Homo sapiens Rho guanine nucleotide exchange factor 18 (ARHGEF18) (entries 1 to 262 of 524)

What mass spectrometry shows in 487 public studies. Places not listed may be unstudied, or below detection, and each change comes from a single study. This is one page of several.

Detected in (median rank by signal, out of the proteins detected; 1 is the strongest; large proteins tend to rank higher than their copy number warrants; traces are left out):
* OV81.2 cells: no. 360 of 7200 (1 study)
* OV231 cells: no. 520 of 7200 (1 study)
* cardiac organoids: no. 730 of 6600 (1 study)
* H9 embryonic stem cells: no. 630 of 4600 (1 study)
* B cells: no. 660 of 4400 (2 studies, 210 to 1100)
* NCI-H1568 cells: no. 970 of 7200 (1 study)
* naive T cells: no. 850 of 5400 (1 study)
* temporal cortex: no. 870 of 5300 (1 study)
* peripheral blood mononuclear cells: no. 920 of 5900 (5 studies, 690 to 3100)
* memory T cells: no. 910 of 5500 (1 study)
* PEO1 cells: no. 1000 of 6300 (1 study)
* CD4+CCR6+ T cells: no. 1000 of 5000 (1 study)
* OCI-Ly1 cells: no. 1300 of 7900 (1 study)
* EOL-1 cells: no. 1200 of 5900 (1 study)
* CD3+ T cells: no. 980 of 3100 (1 study)
* fibroblasts (Homo sapiens with Murine respirovirus): no. 1500 of 7300 (1 study)
* spleen: no. 1000 of 3200 (1 study)
* Burkitt lymphoma tumor: no. 1300 of 4900 (1 study)
* ML-2 cells: no. 1400 of 5800 (1 study)
* conventional CD4+ T cells: no. 1000 of 3000 (1 study)
* regulatory T cells: no. 1100 of 3100 (1 study)
* naive B cells: no. 1100 of 3300 (2 studies, 1000 to 1200)
* soleus muscle: no. 1500 of 5800 (1 study)
* SNU-C5 cells (Homo sapiens with Escherichia coli): no. 1800 of 9100 (1 study)
* Hep3B2.1-7 cells: no. 1600 of 6600 (1 study)
* giant cell tumor of bone cells: no. 1700 of 7000 (1 study)
* SNU-C5 cells: no. 1800 of 8000 (1 study)
* PL-21 cells: no. 1600 of 5700 (1 study)
* LM2 cells: no. 1800 of 7400 (1 study)
* blood neutrophils: no. 1300 of 4000 (7 studies, 940 to 2800)
* metastatic pancreatic ductal adenocarcinoma tumor: no. 1800 of 7000 (1 study)
* SaOS-2 cells: no. 1800 of 7000 (1 study)
* monocytes: no. 1400 of 3900 (1 study)
* LX-2 cells: no. 2000 of 7300 (2 studies, 1700 to 2300)
* NCI-H929 cells: no. 2200 of 8500 (1 study)
* CD8+ T cells: no. 1200 of 2600 (1 study)
* head and neck squamous cell carcinoma tumor: no. 2300 of 9200 (1 study)
* chronic lymphocytic leukemia cells: no. 1500 of 3800 (3 studies, 1100 to 1600)
* osteoblasts: no. 2100 of 7100 (1 study)
* RS4;11 cells: no. 1900 of 5800 (1 study)
* CD4+ T cells: no. 1800 of 5300 (2 studies, 910 to 2700)
* UT-7 cells: no. 1900 of 5900 (1 study)
* skin fibroblasts: no. 1700 of 4300 (4 studies, 840 to 2200)
* bone marrow mesenchymal stem cells: no. 2100 of 7100 (1 study)
* SNU-423 cells: no. 2100 of 6600 (1 study)
* OCI-AML5 cells: no. 2000 of 5900 (1 study)
* AML blasts: no. 2000 of 5800 (2 studies, 1600 to 2300)
* low-grade serous ovarian cancer cells: no. 1500 of 3400 (1 study)
* MM6 cells: no. 2000 of 5900 (1 study)
* CD34+ hematopoietic stem/progenitor cells: no. 2200 of 7000 (1 study)
* myoblasts: no. 1400 of 2700 (2 studies, 1200 to 1500)
* HFFF-TERT fibroblasts (Homo sapiens with human cytomegalovirus): no. 2000 of 5800 (1 study)
* MDA-MB-231 cells: no. 2000 of 5800 (18 studies, middle half 1600 to 2600)
* RT-112 cells: no. 1400 of 2600 (1 study)
* MOLT-4 cells: no. 2000 of 5600 (2 studies, 1600 to 2400)
* PLB-985 cells: no. 2100 of 5900 (1 study)
* HFFF-TERT fibroblasts (Homo sapiens with Human betaherpesvirus 5): no. 2300 of 7000 (2 studies, 2200 to 2300)
* MOLM-13 cells: no. 2400 of 7600 (2 studies, 1900 to 2800)
* OVCAR-3 cells: no. 2500 of 8700 (2 studies, 660 to 4400)
* bronchial epithelial cells (Homo sapiens with Severe acute respiratory syndrome coronavirus 2): no. 2000 of 5400 (1 study)
* A549-ACE2 cells (Homo sapiens with Severe acute respiratory syndrome coronavirus 2): no. 2100 of 6000 (2 studies, 2000 to 2300)
* bronchial epithelial cells: no. 2000 of 5500 (1 study)
* iPSC-derived neuronal cells: no. 2400 of 7600 (1 study)
* D283 Med cells: no. 2700 of 9600 (1 study)
* ME-1 cells: no. 2100 of 5800 (1 study)
* Mono-Mac-6 cells: no. 2200 of 6000 (1 study)
* K029A cells: no. 2300 of 6600 (1 study)
* MV4-11 cells: no. 2400 of 7000 (4 studies, 1700 to 3100)
* osteosarcoma cells: no. 2400 of 7100 (1 study)
* luminal progenitor cells: no. 2200 of 5800 (1 study)
* NALM-6 cells: no. 2600 of 8100 (1 study)
* HLE-B3 cells: no. 2000 of 4600 (1 study)
* fibroblasts (Homo sapiens with human cytomegalovirus): no. 2300 of 6600 (1 study)
* KBM-7 cells: no. 2500 of 7500 (1 study)
* umbilical cord blood: no. 1300 of 2200 (1 study)
* melanoma: no. 2500 of 7300 (1 study)
* bone marrow plasma cells: no. 2200 of 5900 (1 study)
* foreskin fibroblasts: no. 2500 of 7200 (1 study)
* bronchial epithelial cells (Homo sapiens with Severe acute respiratory syndrome-related coronavirus): no. 2200 of 5400 (1 study)
* U937 cells: no. 2300 of 6100 (4 studies, 2200 to 2700)
* cultured breast cell line: no. 2500 of 6900 (1 study)
* A549-ACE2 cells: no. 2300 of 6000 (2 studies, 2200 to 2500)
* RC-K8 cells: no. 2700 of 7800 (1 study)
* Ewing sarcoma cells: no. 2600 of 7300 (1 study)
* A549-ACE2 cells (Homo sapiens with Severe acute respiratory syndrome-related coronavirus): no. 2300 of 5700 (1 study)
* melanoma tumor: no. 1600 of 2700 (1 study)
* 1321N1 cells: no. 3200 of 11000 (1 study)
* SW1990 cells: no. 2600 of 7000 (1 study)
* AC16 cells (Homo sapiens with Severe acute respiratory syndrome coronavirus 2): no. 2000 of 4400 (1 study)
* JJN-3 cells: no. 2800 of 8400 (1 study)
* 1BR3-hTERT cells: no. 2700 of 7400 (1 study)
* HPAC cells: no. 2400 of 6100 (1 study)
* iPSC-derived astrocytes: no. 2600 of 6900 (3 studies, 1200 to 3400)
* CD34+ bone marrow cells: no. 2000 of 4100 (1 study)
* T cells: no. 2000 of 4200 (4 studies, 1400 to 2600)
* THP-1 cells: no. 2500 of 6100 (8 studies, middle half 2200 to 3100)
* pleura: no. 2400 of 5500 (1 study)
* NB4 cells: no. 2200 of 4900 (2 studies, 2100 to 2400)
* SKM-1 cells: no. 2500 of 6000 (1 study)
* thymus: no. 1800 of 3100 (1 study)
* PANC-1 cells: no. 2700 of 7200 (4 studies, 2200 to 4300)
* myoblasts (Homo sapiens with Zika virus): no. 1900 of 3300 (1 study)
* BT-549 cells: no. 2800 of 7500 (1 study)
* iPSC-derived retinal pigment epithelium: no. 2800 of 7600 (1 study)
* intermediate monocytes: no. 2100 of 4100 (1 study)
* iPSC-derived cortical neurons: no. 2200 of 4600 (1 study)
* WM239A cells: no. 2800 of 7200 (1 study)
* MM.1S cells: no. 2700 of 6800 (5 studies, 1800 to 4200)
* induced neurons: no. 2900 of 7800 (2 studies, 2200 to 3600)
* neutrophils: no. 1800 of 3100 (4 studies, 1100 to 2300)
* HSMM-C3 cells: no. 2100 of 4100 (1 study)
* pancreatic cancer cells: no. 2600 of 6300 (1 study)
* COR-L24 cells: no. 3100 of 8500 (1 study)
* SET-2 cells: no. 2600 of 5900 (1 study)
* AML cells: no. 2600 of 5800 (4 studies, 630 to 3300)
* HMy2.C1R cells: no. 3000 of 7700 (1 study)
* HaCaT cells: no. 3100 of 8400 (3 studies, 3000 to 3900)
* cholangiocytes: no. 2900 of 7500 (1 study)
* hESC-derived organoids: no. 2900 of 7200 (1 study)
* embryoid bodies: no. 2900 of 7200 (1 study)
* transplanted colon organoids: no. 2300 of 4700 (1 study)
* KG-1a cells: no. 2600 of 6000 (1 study)
* A549 cells (Homo sapiens with Influenza B virus): no. 2500 of 5300 (1 study)
* induced pluripotent stem cells: no. 3100 of 8000 (7 studies, 2300 to 4400)
* HT-1080 cells: no. 2800 of 6500 (2 studies, 1600 to 4000)
* OCI-AML2 cells: no. 2700 of 6100 (1 study)
* mammary epithelial and breast cancer cell lines: no. 2300 of 4300 (1 study)
* T-ALL cells: no. 3000 of 7500 (1 study)
* RMG-1 cells: no. 1700 of 2500 (1 study)
* THP-1 macrophages (Homo sapiens with Vaccinia virus): no. 2900 of 7200 (1 study)
* HFFF2 cells (Homo sapiens with Human betaherpesvirus 5): no. 2900 of 6800 (1 study)
* lymphoma cell lines: no. 3300 of 9100 (1 study)
* RD cells: no. 3100 of 7700 (2 studies, 2000 to 4200)
* HL-60 cells: no. 2700 of 5700 (3 studies, 1000 to 2800)
* lung: no. 3300 of 8800 (1 study)
* esophagus: no. 2700 of 6000 (1 study)
* T2 cells: no. 2400 of 4700 (1 study)
* embryonic stem cells: no. 3200 of 8100 (4 studies, 2700 to 6200)
* Kasumi-1 cells: no. 2500 of 5000 (2 studies, 2000 to 3000)
* SIG-M5 cells: no. 2700 of 5800 (1 study)
* mesenchymal stem cells: no. 3000 of 6900 (2 studies, 2900 to 3000)
* JeKo-1 cells: no. 2600 of 5500 (1 study)
* iPSC-derived dopaminergic neurons: no. 3300 of 8800 (1 study)
* Ramos cells: no. 2700 of 5500 (4 studies, 1800 to 3300)
* LS180 cells: no. 3700 of 11000 (1 study)
* HFFF-TERT fibroblasts: no. 3000 of 6900 (2 studies, 2400 to 3500)
* leukemic stem/progenitor cells: no. 3200 of 7800 (1 study)
* Flp-In T-REx 293 cells: no. 3300 of 8300 (1 study)
* low-density neutrophils: no. 2100 of 3200 (1 study)
* A549-hACE2 cells: no. 3000 of 6700 (1 study)
* GAMG cells: no. 3100 of 7400 (1 study)
* NCI-H838 cells: no. 2000 of 3100 (1 study)
* cerebral organoids: no. 3100 of 7200 (4 studies, 2200 to 4100)
* bone marrow mesenchymal stromal cells: no. 2800 of 5800 (1 study)
* A549-hACE2 cells (Homo sapiens with Severe acute respiratory syndrome coronavirus 2): no. 3000 of 6700 (1 study)
* Jurkat cells: no. 3200 of 7500 (9 studies, middle half 2800 to 3600)
* HFFF2 cells: no. 3000 of 6700 (1 study)
* U1 cells (Homo sapiens with Human immunodeficiency virus 1): no. 3000 of 6400 (1 study)
* OE33 cells: no. 2700 of 5500 (1 study)
* RKO cells: no. 3100 of 7100 (4 studies, 2000 to 4100)
* RH36 cells: no. 2400 of 4300 (1 study)
* mesangial cells: no. 3100 of 6800 (1 study)
* SK-MEL-28 cells: no. 3900 of 11000 (1 study)
* MDA-MB-231-LM2 cells: no. 2800 of 5600 (1 study)
* pancreas: no. 3000 of 6200 (1 study)
* HFFF-TERT fibroblasts (Homo sapiens with Vaccinia virus): no. 3100 of 6900 (2 studies, 2600 to 3700)
* intestinal organoid monolayers (Homo sapiens with microbial community): no. 3000 of 6300 (1 study)
* iPSC-derived neurons: no. 3400 of 8100 (3 studies, 2600 to 3800)
* pelvis bone marrow: no. 2800 of 5500 (1 study)
* valve interstitial cells: no. 3300 of 7600 (1 study)
* MRC-5 cells: no. 2900 of 5900 (1 study)
* SCaBER cells: no. 2800 of 5400 (1 study)
* MRC-5 cells (Homo sapiens with Simian adenovirus Y25 with Severe acute respiratory syndrome coronavirus 2): no. 2900 of 5900 (1 study)
* OCI-AML3 cells: no. 3000 of 6000 (1 study)
* A431 cells: no. 3400 of 7900 (1 study)
* TIG-3 cells: no. 3200 of 6700 (1 study)
* bronchoalveolar lavage fluid: no. 2600 of 4600 (1 study)
* SCC13 cells: no. 2600 of 4400 (1 study)
* SKOV3-IP1 cells: no. 3100 of 6300 (1 study)
* HaCaT cells (Homo sapiens with Human alphaherpesvirus 1): no. 3000 of 5800 (1 study)
* NCI-H292 cells: no. 3000 of 6000 (1 study)
* HK-2 cells (Homo sapiens with Severe acute respiratory syndrome coronavirus 2): no. 2600 of 4300 (1 study)
* LPS141 cells: no. 3600 of 8200 (1 study)
* HT-29 cells: no. 3600 of 8300 (4 studies, 260 to 5100)
* NCI-H1975 cells: no. 3500 of 7900 (1 study)
* LM3 cells: no. 2900 of 5300 (1 study)
* iPSC-derived myoblasts: no. 3000 of 5700 (1 study)
* lentoid bodies: no. 3700 of 8700 (1 study)
* Caco-2 cells: no. 3100 of 6000 (4 studies, 1600 to 4100)
* cancer-associated fibroblasts: no. 3200 of 6400 (1 study)
* prostate cancer cells: no. 3900 of 9600 (1 study)
* A375 cells: no. 3400 of 7100 (6 studies, 2100 to 5400)
* glioma stem cells: no. 3700 of 8500 (2 studies, 3300 to 4000)
* tonsil: no. 2800 of 5000 (1 study)
* KGN cells: no. 2600 of 4100 (1 study)
* SW1463 cells: no. 3700 of 8600 (1 study)
* hTERT RPE-1 cells: no. 3600 of 7800 (2 studies, 3000 to 4100)
* MDA-MB-468 cells: no. 3300 of 6700 (3 studies, 3200 to 3800)
* SK-MEL-147 cells: no. 3600 of 8000 (1 study)
* Hs 578T cells: no. 3100 of 5800 (1 study)
* CD8+ CAR-T cells: no. 3200 of 6400 (1 study)
* colon goblet cells: no. 3300 of 6800 (1 study)
* vertebra: no. 3100 of 5700 (1 study)
* vertebra bone marrow: no. 3000 of 5400 (1 study)
* KG-1 cells: no. 3200 of 6000 (1 study)
* peripheral blood AML blasts: no. 3000 of 5500 (1 study)
* KYSE-270 cells: no. 3700 of 8300 (1 study)
* HMC3 cells: no. 3700 of 8200 (1 study)
* U2OS cells: no. 3500 of 7400 (9 studies, middle half 2600 to 3800)
* peripheral blood leukemia cells: no. 3100 of 5600 (3 studies, 2900 to 3200)
* urothelial cells (Homo sapiens with BK polyomavirus): no. 3600 of 7500 (1 study)
* 2-cell embryo: no. 3200 of 6100 (1 study)
* Huh7 cells: no. 3500 of 7400 (9 studies, middle half 3300 to 4300)
* A1847 cells: no. 2700 of 4400 (1 study)
* high-grade glioma: no. 2800 of 4600 (1 study)
* iPSC-derived cardiac cells: no. 3400 of 6800 (1 study)
* PC-3 cells: no. 3500 of 6900 (5 studies, 2300 to 4200)
* blood outgrowth endothelial cells: no. 3800 of 8300 (1 study)
* RCC4 cells: no. 3300 of 6300 (1 study)
* urothelial cells: no. 3700 of 7500 (1 study)
* MFM223 and MDA-MB-231 cells: no. 3500 of 6900 (1 study)
* THP-1 macrophages: no. 3400 of 6300 (2 studies, 2900 to 3900)
* tumor: no. 3400 of 6200 (1 study)
* cervical squamous cell carcinoma cells: no. 3400 of 6300 (1 study)
* monocyte-derived macrophages: no. 3300 of 5900 (3 studies, 3100 to 4000)
* prefrontal cortex: no. 3900 of 8500 (1 study)
* A549 cells: no. 3700 of 7400 (14 studies, middle half 3200 to 4400)
* MD55A3 cells: no. 3800 of 7700 (1 study)
* breast tumor: no. 3000 of 4900 (3 studies, 2600 to 3600)
* gastric cancer cell lines: no. 3700 of 7500 (1 study)
* iPSC-derived astrocytes (Homo sapiens with JC polyomavirus): no. 3800 of 7600 (1 study)
* AsPC-1 cells: no. 3600 of 6700 (1 study)
* granulosa cells: no. 3300 of 5700 (1 study)
* glioblastoma cells: no. 4100 of 8700 (2 studies, 4000 to 4200)
* OPM-2 cells: no. 3900 of 8100 (1 study)
* pancreatic tumor: no. 3800 of 7600 (1 study)
* hepatic stellate cells: no. 3500 of 6400 (1 study)
* lung endothelial cells: no. 4100 of 8500 (1 study)
* U251 cells: no. 3300 of 5400 (3 studies, 1800 to 3800)
* organotypic epidermis: no. 3600 of 6700 (1 study)
* U-87 MG cells: no. 3900 of 7900 (2 studies, 3300 to 4600)
* HUVEC-CS cells: no. 3400 of 5900 (1 study)
* SK-N-BE(2) cells: no. 3900 of 7600 (1 study)
* pelvis: no. 3300 of 5400 (1 study)
* blood platelets: no. 2900 of 4100 (1 study)
* ovarian tumor: no. 4000 of 8100 (2 studies, 3600 to 4400)
* OKF6/TERT1 cells: no. 2900 of 4100 (1 study)
* cardiac endothelial cells: no. 4100 of 8400 (1 study)
* Caco-2 cells (Homo sapiens with Severe acute respiratory syndrome coronavirus 2): no. 3600 of 6300 (2 studies, 3000 to 4100)
* T24 cells: no. 4000 of 7700 (2 studies, 3700 to 4200)
* BT-20 cells: no. 4100 of 8100 (1 study)
* kidney endothelial cells: no. 4200 of 8500 (1 study)
* MIA PaCa-2 cells: no. 3600 of 6500 (4 studies, 2200 to 3900)
* HEK293 cells: no. 3800 of 7100 (22 studies, middle half 2700 to 4300)
* HepG2 cells: no. 4000 of 8000 (10 studies, middle half 2000 to 5000)
* HCT116 cells: no. 3700 of 6700 (15 studies, middle half 3200 to 4400)
* BT-474 cells: no. 4000 of 7700 (2 studies, 3300 to 4600)
* intestinal epithelial cell monolayers: no. 3400 of 5500 (1 study)
* germinal vesicle oocytes: no. 3500 of 6000 (1 study)
* cortical organoids: no. 3600 of 6100 (1 study)
* kidney: no. 3700 of 6400 (1 study)
* LNCaP AI cells: no. 3800 of 6700 (1 study)